PAP5 (Probable plastid-lipid-associated protein 5, chloroplastic) in Arabidopsis thaliana

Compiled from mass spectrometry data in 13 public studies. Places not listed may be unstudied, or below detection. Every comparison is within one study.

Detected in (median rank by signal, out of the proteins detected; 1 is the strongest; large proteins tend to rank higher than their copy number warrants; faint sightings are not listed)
- shoot — rank 2200 of 6100 (2 studies, 1300 to 3100)
- cultured cells — rank 2200 of 5100 (2 studies, 2000 to 2300)
- cell suspension culture — rank 2200 of 4800 (1 study)
- seedling — rank 2500 of 5400 (3 studies, 1700 to 2700)
- rosette — rank 2400 of 4600 (2 studies, 1700 to 3200)
- whole plant — rank 2500 of 4600 (1 study)
- leaf — rank 2600 of 3700 (1 study)

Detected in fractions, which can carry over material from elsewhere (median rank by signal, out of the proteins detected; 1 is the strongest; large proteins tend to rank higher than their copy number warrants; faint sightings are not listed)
- shoot, thylakoids — rank 230 of 2600 (1 study)

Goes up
- Cvi-0 vs Col-0, imbibed seeds, polysomal fraction, in seeds of Arabidopsis thaliana accession Cvi-0 vs seeds of Arabidopsis thaliana accession Col-0: 5.6× (n=3)